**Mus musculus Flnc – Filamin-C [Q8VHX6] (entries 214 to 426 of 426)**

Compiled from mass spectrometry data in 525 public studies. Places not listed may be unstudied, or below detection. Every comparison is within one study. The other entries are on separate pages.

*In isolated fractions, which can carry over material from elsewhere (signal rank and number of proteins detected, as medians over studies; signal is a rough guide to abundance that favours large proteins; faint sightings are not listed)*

- triceps brachii muscle, soluble fraction; no. 5 of 720 (1 study)
- primary myoblasts, cytoplasm; no. 12 of 3800 (1 study)
- urinary bladder, integral membranes; no. 15 of 1800 (1 study)
- heart, decellularized extracellular matrix; no. 19 of 2600 (1 study)
- C2C12 myotubes, culture medium; no. 13 of 1200 (1 study)
- skeletal muscle, cytosol; no. 19 of 1500 (1 study)
- gastrocnemius muscle, soluble fraction; no. 38 of 4300 (1 study)
- tail tendon, soluble fraction; no. 42 of 2600 (1 study)
- triceps brachii muscle, myofibrillar fraction; no. 18 of 460 (1 study)
- epiblast stem cells, chromatin; no. 61 of 4000 (1 study)
- heart left ventricle, soluble fraction; no. 61 of 3800 (1 study)
- placenta, extracellular vesicles; no. 37 of 1200 (1 study)
- astrocytes, culture medium; no. 62 of 3400 (1 study)
- skeletal muscle, myofibrillar fraction; no. 38 of 1100 (1 study)
- skeletal muscle, integral membranes; no. 49 of 1100 (1 study)
- C2C12 cells, cytoplasm; no. 130 of 6900 (1 study)
- pancreas, soluble fraction; no. 100 of 4000 (1 study)
- skeletal muscle, insoluble fraction; no. 76 of 1800 (1 study)
- MC3T3-E1 cells, matrix vesicles; no. 81 of 1600 (1 study)
- prostate dorsolateral lobe, extracellular matrix; no. 70 of 1200 (1 study)
- hepatic stellate cells, cytosol; no. 130 of 3100 (1 study)
- skeletal muscle, soluble fraction; no. 130 of 3100 (1 study)
- heart, membranes; no. 170 of 4900 (1 study)
- pancreatic cancer cells, cell surface; no. 64 of 590 (1 study)
- embryonic fibroblasts, culture medium; no. 130 of 2300 (2 studies, 100 to 150)
- small intestinal epithelial cells, cytosol; no. 200 of 4900 (1 study)
- iKras PDAC cells, RNA-bound proteins (OOPS interface); no. 160 of 2200 (1 study)
- dermal microvascular endothelial cells, extracellular vesicles; no. 200 of 3300 (1 study)
- 9091 pancreatic cancer cells, culture medium; no. 180 of 2700 (1 study)
- early differentiated embryonic stem cells, chromatin; no. 230 of 4200 (1 study)
- brain endothelial cells, culture medium; no. 160 of 2000 (1 study)
- SCLC cells, extracellular vesicles; no. 170 of 2300 (1 study)
- pancreatic cancer cell lines, culture medium; no. 100 of 650 (1 study)
- E0771 LM2 cells, plasma membrane; no. 270 of 3300 (1 study)
- embryonic fibroblasts, chromatin gradient fraction 5; no. 110 of 570 (1 study)
- 3T3-J2 fibroblasts, culture medium; no. 190 of 1100 (1 study)
- fibroblasts, culture medium; no. 250 of 1900 (2 studies, 230 to 270)
- stem cells, chromatin; no. 410 of 4600 (1 study)
- pancreatic cancer cells, culture medium; no. 330 of 2800 (1 study)
- iKras PDAC cells, OOPS organic phase; no. 330 of 2600 (1 study)
- cultured cancer cell lines, extracellular vesicles; no. 240 of 1400 (1 study)
- hepatic stellate cells, membranes; no. 420 of 3900 (1 study)
- small intestinal epithelial cells, membranes; no. 560 of 6400 (1 study)
- dermal fibroblasts, culture medium; no. 240 of 1200 (2 studies, 100 to 380)
- hepatocytes, culture medium; no. 270 of 1400 (1 study)
- MC38 cells, culture medium; no. 360 of 1800 (1 study)
- C2C12 cells, nucleus; no. 650 of 5800 (1 study)
- heart, mitochondria; no. 440 of 2500 (2 studies, 240 to 630)
- embryonic stem cells, cytosol; no. 530 of 3300 (1 study)
- mesothelial cells, membranes; no. 570 of 3700 (1 study)
- bone marrow neutrophils, neutrophil extracellular traps; no. 740 of 4600 (1 study)
- mesothelial cells, cytosol; no. 730 of 4200 (1 study)
- gonadal white adipocytes, culture medium; no. 950 of 6900 (1 study)
- cancer-associated fibroblasts, culture medium; no. 710 of 3400 (1 study)
- bone marrow neutrophils, neutrophil extracellular traps (Mus musculus with SFTS virus); no. 820 of 4200 (1 study)
- bone marrow, membranes; no. 1200 of 8900 (1 study)
- cortical cultures, culture medium (Mus musculus with Human alphaherpesvirus 1); no. 680 of 2600 (1 study)
- lung, nuclear extract; no. 1200 of 7400 (1 study)
- embryonic stem cells, nuclear extract; no. 730 of 2700 (1 study)
- bone marrow, cytoplasm; no. 1800 of 8000 (1 study)

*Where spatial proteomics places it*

- actin-binding proteins; cortical neurons

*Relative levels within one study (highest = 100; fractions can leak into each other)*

- heart 100, cerebellum 17, lung 17, telencephalon 16, down to liver 10
- intestinal smooth muscle 100, intestinal crypt (Paneth cell-enriched) 16, intestinal villus 7
- blastocyst 100, morula 66, 8-cell embryo 58, 4-cell embryo 51, down to MII oocytes 37
- skeletal muscle 100, muscle-tendon junction 100, tendon 47
- BV-2 cells 100, cultured microglia 38, microglia 1
- skeletal muscle 100, large intestine 51, heart 49, stomach 43, down to liver 1
- paw skin 100, sciatic nerve 87, dorsal spinal cord 44, dorsal root ganglion 25
- septum 100, cerebellum 100, tectum 65, striatum 62, down to frontal cortex 43
- fractions of 4T1 cells: motile vesicles 100, blebbisomes 47, large extracellular vesicles 43, 2800 g pellet 38, down to small extracellular vesicles 14

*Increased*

- whole aorta of Srf-floxed mice treated with tamoxifen | angiotensin II infusion vs no angiotensin II, in control mice | 2-fold (n=6)
- C2C12 mouse myoblast cultures | myotubes (72-96 h of differentiation) vs myoblasts (0-24 h of differentiation) | 2-fold (n=2)
- EpCAM+ colonic epithelial cells sorted from distal colon of C57BL/6 mice | C. rodentium-attached vs non-attached cells, wild-type infection at 6 dpi | 2.1-fold (n=3)
- EpCAM+ colonic epithelial cells sorted from distal colon of C57BL/6 mice | C. rodentium-attached vs non-attached cells, CRM12 infection at 6 dpi | 2.4-fold (n=3)
- corpus callosum of mice | lysolecithin lesion at 7 dpi vs no injection | quantified only in 7 dpi (n=4)
- corpus callosum of mice | lysolecithin lesion at 14 dpi vs no injection | quantified only in 14 dpi (n=5)
- cultured mouse cells with mutant ZNG1 vs cultured mouse cells with wild-type ZNG1 | ZNG1 mutant vs wild type, both with Beng50 | 1.8-fold (n=4)
- immortalized mouse embryonic fibroblasts | Clpp knockout vs control, both with non-targeting siRNA | 1.6-fold (n=3)
- mouse embryonic stem cells (E14TG2a) differentiated towards epiblast-like cells | 24 h of epiblast-like cell induction vs untreated | 22-fold (n=4)
- mouse embryonic stem cells (E14TG2a) differentiated towards epiblast-like cells | 48 h of epiblast-like cell induction vs untreated | 890-fold (n=4)
- mouse embryonic stem cells (E14TG2a) differentiated towards epiblast-like cells | 72 h of epiblast-like cell induction vs untreated | 590-fold (n=4)
- mouse E14Tg2a embryonic stem cells | serum/LIF steady state vs 2iL ground state | quantified only in SL steady state (n=3)
- mouse E14Tg2a embryonic stem cells | epiblast-like stem cells (72 h) vs 2iL ground state | quantified only in EpiLSC (n=3)
- mouse E14Tg2a embryonic stem cells | 2iL to serum/LIF for 1 day vs 2iL | quantified only in SL day 1 (n=3)
- mouse E14Tg2a embryonic stem cells | 2iL to serum/LIF for 3 days vs 2iL | quantified only in SL day 3 (n=3)
- mouse E14Tg2a embryonic stem cells | 2iL to serum/LIF for 7 days vs 2iL | quantified only in SL day 7 (n=3)
- epiblast-like cells differentiated for 48 h from mouse J1 embryonic stem cells vs naive mouse J1 embryonic stem cells cultured in 2i/LIF | epiblast-like cells (48 h differentiation) vs naive embryonic stem cells, both wild type | 2.5-fold (n=3)
- epididymal visceral white adipose tissue of mice | 8 weeks high-fat diet vs 8 weeks regular chow | 14-fold (n=5)
- epididymal visceral white adipose tissue of mice | 4 weeks high-fat diet then 4 weeks chow vs 8 weeks regular chow | 8.5-fold (n=5)
- medium conditioned for 24 h by gonadal white adipose tissue adipocytes from high-fat-diet-fed mice | medium from Atg7 knockout adipocytes vs medium from wild type adipocytes, both on high-fat diet | 2.1-fold (n=4)
- hearts of 26-day-old Bud23 fl/fl mice | Bud23 knockout (Mck-Cre) vs Cre-negative littermate control | 1.8-fold (n=3)
- heart tissue of mice | heterozygous Chchd10 mutant knock-in vs wild type | 1.7-fold (n=4)
- heart of young mice | cardiac-specific Cox10 knockout vs wild type | 2.1-fold (n=5)
- hearts of mice | AAV wild-type Rbm20 vs PBS, in wild-type mice | 1.8-fold (n=4)
- hearts of mice | Rbm20-R636Q homozygous (DCM) vs wild type, both given PBS | 2.2-fold (n=4)
- NP-40 soluble fraction of left ventricles of 14-17 week old mice | Rbm20 P635L knock-in vs wild type | 1.5-fold (n=6)
- NP-40 soluble fraction of left ventricles of 14-17 week old mice | Rbm20 R636Q knock-in vs wild type | 1.7-fold (n=6)
- conditioned medium (secretome) of cultured wild-type mouse hepatocytes | TGFB1 vs untreated, in wild-type hepatocytes | 2.1-fold (n=4)
- conditioned medium (secretome) of cultured c-Rel knockout mouse hepatocytes | TGFB1 vs untreated, in c-Rel knockout hepatocytes | 3.1-fold (n=4)
- hippocampus of adult male C57BL/6N mice | pilocarpine (24 h) vs sham | 2.2-fold (n=4)
- hippocampus of adult male C57BL/6N mice | pilocarpine-induced status epilepticus vs mock treatment, both 24 h after, diazepam given to both | 2.2-fold (n=4)
- hippocampus of female mice | Tg-SwDI vs wild type, both placebo treated | 1.4-fold (n=4)
- kidney of male mice | ischemia-reperfusion injury vs sham, both on control diet | 5.9-fold (n=3)
- kidney of male mice | ischemia-reperfusion injury vs sham, both on methionine-deprived diet | 2.5-fold (n=3)
- kidney of mice with hepatocyte-specific Uox deletion and control mice | liver-specific Uox knockout vs control | 1.6-fold (n=6)
- whole lenses of postnatal day 1 C57BL/6J mice | K6W-Ub transgenic vs wild type, at postnatal day 1 | 3.1-fold (n=3)
- whole lenses of postnatal day 30 C57BL/6J mice vs whole lenses of postnatal day 1 C57BL/6J mice | postnatal day 30 vs postnatal day 1, wild type | 1.8-fold (n=3)
- liver of male C57BL/6 mice | CCl4 vs olive oil control | 1.5-fold (n=3)
- liver of adult male mice | fast food-mimicking diet vs low-fat diet, both at 22 °C for 24 weeks | 2.1-fold (n=6)
- mouse MBEC4 brain microvascular endothelial cells | low arginine vs normal arginine medium, both with GCN2iB | 1.5-fold (n=3)
- matrix vesicles isolated from extracellular matrix of MC3T3-E1 mouse osteoblast cultures | day 21 vs day 7 of osteogenic differentiation | 1.6-fold (n=3)
- neural retina of mice at postnatal day 18 | rd10 (vehicle-treated) vs normal C57BL/6J | quantified only in rd10 vehicle (n=4)
- mouse NIH-3T3 fibroblasts | valinomycin vs vehicle | 2-fold (n=3)
- mouse NIH/3T3 fibroblasts | cycloheximide vs control | 1.7-fold (n=4)
- oocytes isolated from mouse ovaries | postnatal day 15 vs day 10 | 2.1-fold (n=6)
- pancreas of mice | cerulein-induced acute pancreatitis vs sham | 1.5-fold (n=6)
- pancreatic islets of female mice | beta-cell Vps41 knockout vs floxed control | 3.1-fold (n=3)
- primary hepatocytes isolated from liver of adult male C57BL/6NTac mice and 2D-cultured vs liver of adult male C57BL/6NTac mice | 24 h 2D culture of primary hepatocytes vs whole liver | 1.6-fold (n=8)
- primary myoblasts isolated from mouse gastrocnemius muscle and expanded in culture | ERK inhibitor (24 h) vs DMSO | 2.8-fold (n=3)
- proximal colon of mice | treated vs untreated | 1.6-fold (n=8)
- sorted blood reticulocytes of mice | Ube2h conditional knockout (Vav1-Cre) vs wild type | 1.3-fold (n=3)
- right ventricle of mice | Pkp2 conditional knockout vs control | 1.4-fold (n=5)
- skeletal muscle of C57BL/6N mice | CAG-TFAM overexpression vs control | 2.1-fold (n=4)
- laser-microdissected type I fibers of soleus and tibialis anterior muscle from mice | homozygous R349P desmin knock-in vs wild type, type I fibers | 1.6-fold (n=3)
- laser-microdissected type IIa fibers of soleus and tibialis anterior muscle from mice | homozygous R349P desmin knock-in vs wild type, type IIa fibers | 1.7-fold (n=3)

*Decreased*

- aorta arch of adult male Ldlr-/- mice | high-fat diet vs normal chow diet | 1.6-fold (n=5)
- aorta of Ldlr-deficient mice | high-fat diet vs regular chow diet, 6 months | 1.6-fold (n=4)
- single pre-implantation mouse embryos | mTOR inhibitor (2 days) vs normal E4.5 | 3.6-fold (n=5)
- single pre-implantation mouse embryos | mTOR inhibitor (5 days) vs normal E4.5 | 2.9-fold (n=4)
- C2C12 mouse myotubes | sorafenib vs DMSO | 1.7-fold (n=3)
- CD8+ T cells from wild-type mice | CD3/CD28 stimulation for 48 h vs not stimulated, Foxk1 knockout | 2-fold (n=4)
- decellularized extracellular matrix of colon from mice | DSS colitis day 10 vs healthy | 1.5-fold (n=5)
- astrocytes cultured from postnatal cerebral cortex of C57BL/6J mice | EGF + bFGF vs bFGF alone (10-day culture) | 1.7-fold (n=4)
- cultured dorsal root ganglion explants of adult wild-type mice | oxaliplatin (50 uM, 48 h) vs vehicle | 1.9-fold (n=4)
- cultured dorsal root ganglion explants of adult wild-type mice | oxaliplatin (25 uM, 48 h) vs vehicle | 1.7-fold (n=4)
- mouse embryonic fibroblasts and early iPSC colonies during reprogramming with Yamanaka factors | day 3 vs day 0 of reprogramming, wild-type | 2.7-fold (n=3)
- mouse embryonic fibroblasts and early iPSC colonies during reprogramming with Yamanaka factors | day 3 vs day 0 of reprogramming, CYLD-deficient | 1.7-fold (n=3)
- conditioned Opti-MEM medium (secretome) of doxycycline-induced Cas9 mouse embryonic fibroblasts | Dmxl1 and Dmxl2 double knockout vs control sgRNA | 2.9-fold (n=5)
- 46C mouse embryonic stem cells | 2i + LIF medium vs serum + LIF medium | 1.8-fold (n=2)
- mouse E14 embryonic stem cells cultured without feeders | hypoxia (2% O2, 7 days) vs normoxia (20% O2) | 2-fold (n=2)
- mouse E14 embryonic stem cells | mTOR inhibitor (48 h) vs untreated | 1.6-fold (n=3)
- forepaws of mice | RDEB vs wild type, 10 weeks old | 2.4-fold (n=3)
- mouse embryonic stem cell-derived gastruloids | 48 h vs 0 h | 2.7-fold (n=3)
- RNA-crosslinked protein interface fraction (OOPS) of mouse iKras pancreatic ductal adenocarcinoma cells | Kras G12D induction (doxycycline 24 h) vs uninduced | 1.6-fold (n=6)
- immortalized adult-derived mouse microglial (IMG) cells | Kdm5b knockout pool vs wild type | 2.5-fold (n=3)
- intestinal epithelial cells isolated from the colon of mice | wild-type Citrobacter rodentium infection vs uninfected | 1.9-fold (n=2)
- kidney of C57BL/6J mice | 4 weeks vs 1 week of age | 3.5-fold (n=10)
- kidney of male mice | methionine-deprived diet vs control diet, both after ischemia-reperfusion injury | 1.8-fold (n=3)
- leukemia stem cell-enriched GFP+Kit+ bone marrow cells from mice transplanted with LSK cells transduced with an oncogene | AML1-ETO-driven vs MLL-AF9-driven leukemia | 1.8-fold (n=4)
- FACS-sorted muscle stem cells (satellite cells) from hindlimb muscle of mice | geriatric vs young | 3.3-fold (n=5)
- neocortex lysate of CD-1 mice | E15.5 vs E14 | 4.4-fold (n=3)
- neural stem cells differentiated in culture from mouse E14 embryonic stem cells | Mettl9 knockout vs wild type | 2.7-fold (n=3)
- NIH3T3 mouse fibroblast stable clones expressing human Erk1 | Erk1 R84S vs wild-type Erk1, day 3 | 1.7-fold (n=3)
- NIH3T3 mouse fibroblast stable clones expressing human Erk1 | Erk1 R84H vs wild-type Erk1, day 3 | 1.7-fold (n=3)
- superior mesenteric artery of 14-week-old mice | smooth muscle-specific LRP1 knockout vs wild type | 1.5-fold (n=4)

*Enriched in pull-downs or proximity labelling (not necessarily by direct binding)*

- streptavidin pull-downs from biotin-labelled mouse IMCD3 cells | cilia-targeted BioID2 vs BioID2 alone, both wild type | 2.4-fold (n=6, technical repeats)
- streptavidin pull-downs from mouse IMCD3 cells expressing BioID2 fusion constructs | cilia-targeted BioID2 vs BioID2 alone, in Dlg1 knockout cells | 2.1-fold (n=6, technical repeats)
- streptavidin pull-downs of biotinylated proteins from mouse im-PSC-C2 pancreatic fibroblasts | BirA*-palladin proximity labelling vs BirA* control | 3.8-fold (n=3)
- streptavidin pull-downs of biotinylated proteins from mouse im-PSC-C2 pancreatic fibroblasts | BirA*-ponsin proximity labelling vs BirA* alone | 15-fold (n=3)
- streptavidin pull-downs from quadriceps muscle of adult mice | titin-BioID knock-in vs wild type | 5.4-fold (n=3)

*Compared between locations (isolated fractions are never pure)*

- extracellular vesicles from mouse 4T1 breast cancer cells | MoVes vs small EVs | 7.9-fold higher (n=3)
- extracellular vesicles from mouse 4T1 breast cancer cells | MoVes vs large EVs | 2-fold higher (n=3)
- Mus musculus | brain capillary fraction vs whole brain lysate | 3.7-fold higher (n=4)
- Mus musculus | cerebellum vs frontal cortex | 2.2-fold higher (n=8)
- Mus musculus | dorsal spinal cord vs dorsal root ganglia | 1.8-fold higher (n=6)
- FACS-sorted cells from mouse embryonic stem cell-derived gastruloids | BFP-positive vs reporter-negative cells | 13-fold lower (n=3)
- Mus musculus | heart vs skeletal muscle | 7.9-fold higher (n=4)
- laser-capture microdissected regions of mouse small intestine | crypt region (Paneth cell-enriched) vs smooth muscle | 6.2-fold lower (n=3)
- Mus musculus | villi vs crypts, both pair-fed | 1.9-fold lower (n=7)
- Mus musculus nuclear extract | kidney vs liver, ZT7 | 3.1-fold higher (n=3)
- Mus musculus nuclear extract | lung vs liver, ZT7 | 6.3-fold higher (n=3)
- Mus musculus nuclear extract | lung vs liver, ZT10 | 6.9-fold higher (n=3)
- Mus musculus | epithelial cell-enriched fraction vs whole jejunum tissue | 8.4-fold lower (n=9)
- soleus muscle of mice, dissected into parts | tendon vs muscle-tendon junction | 2.1-fold lower (n=4)

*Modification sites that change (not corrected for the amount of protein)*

- S1339 phosphorylation (Q8VHX6): mouse NMuMG mammary epithelial cells stably expressing the indicated construct | Fgfr2 lacking exon 18 vs full-length Fgfr2 | quantified only in Fgfr2-FL (n=4)
- S1528 phosphorylation (Q8VHX6): quiescent primary lung fibroblasts from mice, grown to confluence in culture | 450 mOsm/l medium vs 350 mOsm/l control, both at 37 °C | 2.4-fold lower (n=2)
- S1528 phosphorylation (Q8VHX6): quiescent primary lung fibroblasts from mice, grown to confluence in culture | 32 °C vs 37 °C, both in 350 mOsm/l medium | 1.7-fold higher (n=2)
- S1729 phosphorylation (Q8VHX6): quiescent primary lung fibroblasts from mice, grown to confluence in culture | 450 mOsm/l medium vs 350 mOsm/l control, both at 37 °C | 1.7-fold lower (n=2)
- S1729 phosphorylation (Q8VHX6): quiescent primary lung fibroblasts from mice, grown to confluence in culture | 32 °C vs 37 °C, both in 350 mOsm/l medium | 1.4-fold higher (n=2)
- S2123 phosphorylation (Q8VHX6): quiescent primary lung fibroblasts from mice, grown to confluence in culture | 450 mOsm/l medium vs 350 mOsm/l control, both at 37 °C | 1.4-fold lower (n=2)
- S2234 phosphorylation (Q8VHX6): 3T3-L1 adipocytes differentiated in culture from fibroblasts | BCNU and auranofin (2 h) vs untreated, both without insulin | 2-fold lower (n=4)
- S2234 phosphorylation (Q8VHX6): 3T3-L1 adipocytes differentiated in culture from fibroblasts | BCNU and auranofin (2 h) vs untreated, both stimulated with insulin | 1.5-fold lower (n=4)
- S2234 phosphorylation (Q8VHX6): 3T3-L1 adipocytes differentiated in culture from fibroblasts | insulin stimulation vs no insulin, both untreated | 3.2-fold higher (n=4)
- S2234 phosphorylation (Q8VHX6): mouse 3T3-L1 adipocytes differentiated in culture | insulin (100 nM, 10 min) vs no insulin, in control cells | 6-fold higher (n=6)
- S2234 phosphorylation (Q8VHX6): mouse 3T3-L1 adipocytes differentiated in culture | insulin (100 nM, 10 min) vs no insulin, in chronic insulin-treated cells | 5.2-fold higher (n=4)
- S2234 phosphorylation (Q8VHX6): mouse 3T3-L1 adipocytes differentiated in culture | insulin (100 nM, 10 min) vs no insulin, in dexamethasone-treated cells | 7-fold higher (n=4)
- S2234 phosphorylation (Q8VHX6): mouse 3T3-L1 adipocytes differentiated in culture | insulin (100 nM, 10 min) vs no insulin, in TNF-treated cells | 7.9-fold higher (n=4); this study has 2 more such comparisons
- S2234 phosphorylation (Q8VHX6): ULK1/ULK2 double knockout mouse embryonic fibroblasts | HBSS starvation (1 h) vs fed DMEM, in ULK1-re-expressing cells | 5.6-fold lower (n=5)
- S2234 phosphorylation (Q8VHX6): immortalised PER2::LUC mouse embryonic fibroblasts | 9 µM SP600125 (24 h) vs vehicle | 1.7-fold lower (n=4)
- S2234 phosphorylation (Q8VHX6): hippocampus of adult male C57BL/6N mice | pilocarpine-induced status epilepticus vs mock treatment, both 24 h after, diazepam given to both | 1.6-fold higher (n=4)
- S2234 phosphorylation (Q8VHX6): quiescent primary lung fibroblasts from mice, grown to confluence in culture | 32 °C vs 37 °C, both in 350 mOsm/l medium | 2.6-fold lower (n=2)
- S2234 phosphorylation (Q8VHX6): mouse NIH3T3 cell clones stably expressing human Erk1 | day 3 vs day 1 after plating, Erk1 R84H | 3.8-fold lower (n=3)
- S2234 phosphorylation (Q8VHX6): mouse NIH3T3 cell clones stably expressing human Erk1 | BVD-523 vs no inhibitor, Erk1 R84S, day 3 | 2.7-fold lower (n=3)
- S2234 phosphorylation (Q8VHX6): mouse NMuMG mammary epithelial cells stably expressing the indicated construct | Fgfr2 lacking exon 18 fused to Bicc1 vs full-length Fgfr2 fused to Bicc1 | 1.7-fold higher (n=3)
- S2236 phosphorylation (Q14315): Erk1-knockout, Erk2-null mouse embryonic stem cells expressing analogue-sensitive Erk2 Q103A and inducible cRAF-ErT2 | 4OHT induction of cRAF-ErT2 (2 h) vs non-induced, both with DMSO | 3.8-fold higher (n=3)
- S2236 phosphorylation (Q14315): Erk1-knockout, Erk2-null mouse embryonic stem cells expressing analogue-sensitive Erk2 Q103A and inducible cRAF-ErT2 | 1-NM-PP1 vs DMSO pretreatment, both with 4OHT induction | 1.8-fold lower (n=3)
- S2237 phosphorylation (Q8VHX6): mouse 3T3-L1 adipocytes differentiated in culture | insulin (100 nM, 10 min) vs no insulin, in control cells | 7-fold higher (n=6)
- S2237 phosphorylation (Q8VHX6): mouse 3T3-L1 adipocytes differentiated in culture | dexamethasone vs untreated, both unstimulated | 3.8-fold higher (n=4)
- S2237 phosphorylation (Q8VHX6): mouse NIH3T3 cell clones stably expressing human Erk1 | day 3 vs day 1 after plating, Erk1 R84H | 5.6-fold lower (n=3)
- S2257 phosphorylation (Q8VHX6): quiescent primary lung fibroblasts from mice, grown to confluence in culture | 450 mOsm/l medium vs 350 mOsm/l control, both at 37 °C | 1.6-fold lower (n=2)
- S2257 phosphorylation (Q8VHX6): quiescent primary lung fibroblasts from mice, grown to confluence in culture | 32 °C vs 37 °C, both in 350 mOsm/l medium | 1.3-fold higher (n=2)
- S2462 phosphorylation (Q8VHX6): quiescent primary lung fibroblasts from mice, grown to confluence in culture | 32 °C vs 37 °C, both in 350 mOsm/l medium | 1.4-fold higher (n=2)
- S2491 phosphorylation (Q8VHX6): ULK1/ULK2 double knockout mouse embryonic fibroblasts | HBSS starvation (1 h) vs fed DMEM, in ULK1-re-expressing cells | 3-fold lower (n=5)
- S2599 phosphorylation (Q8VHX6): mouse NMuMG mammary epithelial cells stably expressing the indicated construct | Fgfr2 lacking exon 18 overexpression vs GFP | quantified only in GFP control (n=4)
- S2603 phosphorylation (Q8VHX6): mouse NIH3T3 cell clones stably expressing human Erk1 | day 3 vs day 1 after plating, wild-type Erk1 | 4.7-fold lower (n=3)
- S2625 phosphorylation (Q8VHX6): left ventricle tissue of adult mice | enalapril and metoprolol vs saline, in sham-operated mice | 2.3-fold lower (n=6)
- S2627 phosphorylation (Q8VHX6): quiescent primary lung fibroblasts from mice, grown to confluence in culture | 32 °C vs 37 °C, both in 350 mOsm/l medium | 2.2-fold lower (n=2)
- S560 phosphorylation (Q8VHX6): quiescent primary lung fibroblasts from mice, grown to confluence in culture | 450 mOsm/l medium vs 350 mOsm/l control, both at 37 °C | 1.6-fold lower (n=2)
- S955 phosphorylation (Q8VHX6): mouse 3T3-L1 adipocytes differentiated in culture | dexamethasone vs untreated, both insulin-stimulated | 1.6-fold lower (n=4)
- S955 phosphorylation (Q8VHX6): quiescent primary lung fibroblasts from mice, grown to confluence in culture | 450 mOsm/l medium vs 350 mOsm/l control, both at 37 °C | 2-fold lower (n=2)
- T2413 phosphorylation (Q8VHX6): muscle bundles of mice | compound 258 (30 min) vs vehicle (30 min) | 5.9-fold higher (n=5)
- Y2684 phosphotyrosine (Q8VHX6): mouse NMuMG mammary epithelial cells stably expressing the indicated construct | Fgfr2 lacking exon 18 vs full-length Fgfr2 | 1.6-fold lower (n=3)
- Y771 phosphotyrosine (Q8VHX6): mouse NMuMG mammary epithelial cells stably expressing the indicated construct | Fgfr2 lacking exon 18 vs full-length Fgfr2 | 3-fold lower (n=3)